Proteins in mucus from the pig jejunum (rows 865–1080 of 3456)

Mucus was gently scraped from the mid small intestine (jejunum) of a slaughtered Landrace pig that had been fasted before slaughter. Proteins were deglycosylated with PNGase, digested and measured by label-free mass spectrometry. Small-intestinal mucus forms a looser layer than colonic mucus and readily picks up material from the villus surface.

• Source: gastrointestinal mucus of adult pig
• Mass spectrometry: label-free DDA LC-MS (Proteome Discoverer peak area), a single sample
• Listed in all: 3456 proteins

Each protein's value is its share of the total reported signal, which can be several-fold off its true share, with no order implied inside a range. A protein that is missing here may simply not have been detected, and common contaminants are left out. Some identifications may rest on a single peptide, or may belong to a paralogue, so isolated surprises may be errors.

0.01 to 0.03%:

| gene | name |
| --- | --- |
| A1BG | Alpha-1B-glycoprotein |
| A2M | Alpha-2-macroglobulin |
| AARS | Alanyl-tRNA synthetase |
| ABCC4 | Uncharacterized protein |
| ACAD9 | Acyl-CoA dehydrogenase family member 9 |
| ANKS4B | Ankyrin repeat and SAM domain-containing protein 4B |
| ARHGEF2 | Rho guanine nucleotide exchange factor 2 |
| ARPC1B | Actin-related protein 2/3 complex subunit |
| ASRGL1 | Asparaginase and isoaspartyl peptidase 1 |
| ATP5F1E | Uncharacterized protein |
| ATP6V1B2 | Vacuolar proton pump subunit B |
| BLVRB | Biliverdin reductase B |
| BUB3 | BUB3 mitotic checkpoint protein |
| CAB39L | Calcium binding protein 39 like |
| CCAR2 | DBC1 domain-containing protein |
| CD2AP | CD2-associated protein |
| CDH1 | Uncharacterized protein |
| CDK2 | Cyclin dependent kinase 2 |
| CHMP6 | Charged multivesicular body protein 6 |
| CHP1 | Calcineurin like EF-hand protein 1 |
| CLIC5 | Chloride intracellular channel protein |
| CLTA | Clathrin light chain |
| COASY | Bifunctional coenzyme A synthase |
| COX7A2L | Cytochrome c oxidase subunit 7A2 like |
| CRAT | Carnitine O-acetyltransferase |
| CSNK2A1 | Uncharacterized protein |
| CTBP1 | C-terminal binding protein 1 |
| CTH | Cystathionine gamma-lyase |
| CTNND1 | Catenin delta 1 |
| DAO | D-amino-acid oxidase |
| DARS | Aspartyl-tRNA synthetase |
| DBI | Acyl-CoA-binding protein |
| DHRS1 | Dehydrogenase/reductase 1 |
| DNAJA1 | DnaJ homolog subfamily A member 1 isoform 1 |
| DNM2 | Dynamin 2 |
| DYNC1I2 | WD_REPEATS_REGION domain-containing protein |
| EFHD2 | Uncharacterized protein |
| EIF3D | Uncharacterized protein |
| EIF3E | Eukaryotic translation initiation factor 3 subunit E |
| EIF4G1 | Eukaryotic translation initiation factor 4 gamma 1 |
| EIF5 | Uncharacterized protein |
| ELAVL1 | ELAV-like protein |
| F11R | Uncharacterized protein |
| FAM162A | Family with sequence similarity 162 member A |
| FAM3C | Family with sequence similarity 3 member C |
| FKBP2 | Uncharacterized protein |
| FMC1-LUC7L2 | FMC1-LUC7L2 readthrough |
| FTH1 | Ferritin |
| GALK1 | Galactokinase |
| GUSB | Beta-glucuronidase |
| H2AFY | H2A histone family member Y |
| IQGAP3 | IQ motif containing GTPase activating protein 3 |
| ITPK1 | Inositol 1,3,4-triphosphate 5/6 kinase |
| KCTD12 | Potassium channel tetramerization domain containing 12 |
| KLC4 | Kinesin light chain 4 |
| LMF2 | Lipase maturation factor |
| LMO7 | LIM domain 7 |
| LOC100621352 | Sulfotransferase |
| LOC110255360 | VLIG-type G domain-containing protein |
| LOC110257570 | TRPM8 channel-associated factor 2 isoform X1 |
| LONP1 | Uncharacterized protein |
| LRRC59 | Leucine rich repeat containing 59 |
| MAP2K3 | Mitogen-activated protein kinase kinase 3 |
| MARS | Methionyl-tRNA synthetase |
| MIA2 | CTAGE family member 5 isoform 8 |
| MTAP | S-methyl-5'-thioadenosine phosphorylase |
| MYO15B | Uncharacterized protein |
| NACA | Uncharacterized protein |
| NAP1L4 | Nucleosome assembly protein 1-like 4 |
| NDUFA5 | NADH:ubiquinone oxidoreductase subunit A5 |
| NDUFB11 | NADH:ubiquinone oxidoreductase subunit B11 |
| NDUFB4 | NADH:ubiquinone oxidoreductase subunit B4 |
| NDUFB6 | NADH dehydrogenase [ubiquinone] 1 beta subcomplex subunit 6 |
| NDUFS7 | Uncharacterized protein |
| NDUFS8 | NADH:ubiquinone oxidoreductase core subunit S8 |
| NGLY1 | N-glycanase 1 |
| NIPSNAP2 | Nipsnap homolog 2 |
| NOP56 | NOP56 ribonucleoprotein |
| NOP58 | NOP58 ribonucleoprotein |
| NQO2 | N-ribosyldihydronicotinamide:quinone reductase 2 |
| PABPC4 | Polyadenylate-binding protein |
| PGM3 | Phosphoacetylglucosamine mutase |
| PGRMC1 | Membrane-associated progesterone receptor component 1 |
| PIP4K2C | Phosphatidylinositol-5-phosphate 4-kinase type 2 gamma |
| PITPNB | Phosphatidylinositol transfer protein beta |
| PKP3 | Plakophilin 3 |
| PLGRKT | Plasminogen receptor with a C-terminal lysine |
| PPP1CB | Serine/threonine-protein phosphatase PP1-beta catalytic subunit |
| PRODH | Proline dehydrogenase |
| PSMC1 | 26S protease regulatory subunit 4 |
| PSMC2 | AAA domain-containing protein |
| PSMC4 | Proteasome 26S subunit, ATPase 4 |
| PSMD1 | 26S proteasome non-ATPase regulatory subunit 1 |
| PSPC1 | Paraspeckle component 1 |
| Q29126 | Protein WAP-3 |
| RAB3D | RAB3D, member RAS oncogene family |
| RAB43 | RAB43, member RAS oncogene family |
| RAB8A | Uncharacterized protein |
| RBM39 | RNA binding motif protein 39 |
| RETSAT | All-trans-retinol 13,14-reductase |
| RHOG | Rho-related GTP-binding protein RhoG |
| RPL14 | Large ribosomal subunit protein eL14 |
| RPLP2 | 60S acidic ribosomal protein P2 |
| RPS10 | Uncharacterized protein |
| RRAS | RAS related |
| RRAS2 | Uncharacterized protein |
| RSL1D1 | Ribosomal L1 domain containing 1 |
| SACM1L | Phosphatidylinositide phosphatase SAC1 isoform 1 |
| SEC13 | SEC13 homolog, nuclear pore and COPII coat complex component |
| SEC22B | SEC22 homolog B, vesicle trafficking protein (gene/pseudogene) |
| SEPTIN6 | Septin 6 |
| SFXN1 | Sideroflexin-1 |
| SGTA | Small glutamine rich tetratricopeptide repeat containing alpha |
| SLC1A1 | Amino acid transporter |
| SLC25A1 | Solute carrier family 25 member 1 |
| SLC25A22 | Mitochondrial glutamate carrier 1 isoform X1 |
| SNRNP200 | Small nuclear ribonucleoprotein U5 subunit 200 |
| SRI | Sorcin |
| SRPK3 | SRSF protein kinase 3 |
| SSR4 | Signal sequence receptor subunit 4 |
| STOML2 | Stomatin like 2 |
| SUGT1 | SGT1 homolog, MIS12 kinetochore complex assembly cochaperone |
| TALDO1 | Transaldolase |
| TBCA | Tubulin-specific chaperone A |
| TEX33 | Testis expressed 33 |
| TFAM | Transcription factor A, mitochondrial |
| TJP2 | Uncharacterized protein |
| TMOD3 | Uncharacterized protein |
| TNFRSF6 | FAS-associated death domain protein |
| TPT1 | Translationally-controlled tumor protein |
| TRIM21 | Tripartite motif containing 21 |
| UBE2M | Ubiquitin conjugating enzyme E2 M |
| UQCRFS1 | Cytochrome b-c1 complex subunit Rieske, mitochondrial |
| UQCRQ | Ubiquinol-cytochrome c reductase complex III subunit VII |
| USO1 | USO1 vesicle transport factor |
| USP5 | Ubiquitin specific peptidase 5 |
| WDR82 | WD repeat domain 82 |

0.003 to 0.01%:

| symbol | protein name |
| --- | --- |
| ABCB1 | Uncharacterized protein |
| ACADSB | Acyl-CoA dehydrogenase short/branched chain |
| ACAT2 | Acetyl-CoA acetyltransferase 2 |
| ADA | Adenosine deaminase |
| ADAR | Adenosine deaminase RNA specific |
| AHSA1 | Activator of HSP90 ATPase activity 1 |
| AIMP1 | Aminoacyl tRNA synthetase complex interacting multifunctional protein 1 |
| ALDH1A3 | Aldehyde dehydrogenase 1 family member A3 |
| ANP32B | Uncharacterized protein |
| ARF5 | ADP-ribosylation factor 5 |
| ARHGAP1 | Rho GTPase activating protein 1 |
| ATP2B1 | Calcium-transporting ATPase |
| ATP2B4 | Calcium-transporting ATPase |
| BAIAP2L1 | BAI1 associated protein 2 like 1 |
| CAPNS1 | Calpain small subunit 1 |
| CHP2 | Calcineurin like EF-hand protein 2 |
| CLPP | ATP-dependent Clp protease proteolytic subunit |
| COX6B | Cytochrome c oxidase subunit 6B1 |
| CPT2 | Carn_acyltransf domain-containing protein |
| DBNL | Drebrin like |
| DNAJC9 | DnaJ heat shock protein family (Hsp40) member C9 |
| DPYSL2 | Dihydropyrimidinase like 2 |
| DYNLL2 | Dynein light chain |
| EIF2AK2 | Eukaryotic translation initiation factor 2 alpha kinase 2 |
| EIF3H | Eukaryotic translation initiation factor 3 subunit H |
| ELOVL1 | ELOVL fatty acid elongase 1 |
| EML2 | EMAP like 2 |
| EPB41L3 | Erythrocyte membrane protein band 4.1 like 3 |
| ERP44 | Uncharacterized protein |
| FARSA | Phenylalanine--tRNA ligase alpha subunit |
| GALK2 | Galactokinase 2 |
| GK | Uncharacterized protein |
| GLO1 | Lactoylglutathione lyase |
| GLRX5 | Glutaredoxin 5 |
| GNAI2 | G protein subunit alpha i2 |
| HACD3 | Very-long-chain (3R)-3-hydroxyacyl-CoA dehydratase |
| HNMT | Histamine N-methyltransferase isoform 1 |
| HTATIP2 | HIV-1 Tat interactive protein 2 |
| LMAN1 | Lectin, mannose binding 1 |
| LOC102167522 | Uncharacterized protein |
| LUC7L | LUC7 like |
| LUC7L3 | LUC7 like 3 pre-mRNA splicing factor |
| MAL2 | MAL2 proteolipid protein |
| NDUFA13 | Uncharacterized protein |
| NDUFA2 | NADH dehydrogenase [ubiquinone] 1 alpha subcomplex subunit 2 |
| NDUFA8 | CHCH domain-containing protein |
| NDUFS6 | NADH dehydrogenase [ubiquinone] iron-sulfur protein 6, mitochondrial |
| NIBAN2 | Niban apoptosis regulator 2 |
| NME1 | Nucleoside diphosphate kinase |
| OSTF1 | Osteoclast-stimulating factor 1 |
| PCBD2 | Uncharacterized protein |
| PDCD4 | Programmed cell death 4 |
| PRKCD | Protein kinase C delta type |
| PRSS8 | Serine protease 8 |
| PSMA6 | Uncharacterized protein |
| RAB5A | Ras-related protein Rab-5A |
| RBMX | RNA binding motif protein X-linked |
| RPL34 | Large ribosomal subunit protein eL34 |
| RSU1 | Ras suppressor protein 1 |
| RTRAF | Uncharacterized protein |
| SEPTIN7 | Septin 7 |
| SNAP23 | Synaptosomal-associated protein |
| SNX2 | Sorting nexin 2 |
| SP3 | Sp3 transcription factor |
| SPCS2 | Signal peptidase complex subunit 2 |
| SRPRA | SRP receptor subunit alpha |
| SRRT | Serrate, RNA effector molecule |
| STXBP2 | Syntaxin-binding protein 2 |
| SURF4 | Surfeit 4 |
| TARDBP | TAR DNA binding protein |
| TMED9 | Transmembrane p24 trafficking protein 9 |
| TMEM70 | Transmembrane protein 70 |
| TMEM97 | Transmembrane protein 97 |
| TOMM22 | Uncharacterized protein |
| TRANK1 | Tetratricopeptide repeat and ankyrin repeat containing 1 |
| UCHL3 | Ubiquitin carboxyl-terminal hydrolase |
| UPP1 | Uridine phosphorylase 1 |
| USH1C | USH1 protein network component harmonin |
| XPNPEP2 | Xaa-Pro aminopeptidase 2 |